Large ribosomal subunit protein uL14 (RPL23) in Gallus gallus

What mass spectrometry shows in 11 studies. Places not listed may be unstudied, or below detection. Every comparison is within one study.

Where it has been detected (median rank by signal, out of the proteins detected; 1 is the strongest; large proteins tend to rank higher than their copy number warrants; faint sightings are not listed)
chondrogenic micromass culture: #67 of 5900 (1 study)
midbrain: #150 of 5800 (1 study)
embryonic fibroblasts: #150 of 2300 (1 study)
DT40 cells: #300 of 5100 (2 studies, 180 to 420)
brain: #340 of 6300 (1 study)
liver: #290 of 3300 (2 studies, 250 to 320)
bursa of Fabricius (Gallus gallus with Reticuloendotheliosis virus): #830 of 5600 (1 study)
breast muscle: #470 of 1300 (1 study)
skeletal muscle: #480 of 1000 (1 study)

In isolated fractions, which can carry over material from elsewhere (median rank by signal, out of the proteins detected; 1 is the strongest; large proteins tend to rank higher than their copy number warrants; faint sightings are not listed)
DT40 cells, chromatin: #320 of 4200 (1 study)

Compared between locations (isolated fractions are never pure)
migrasomes (collagen) vs cell body [Gallus gallus embryo cells]: 1.6x higher (n=3)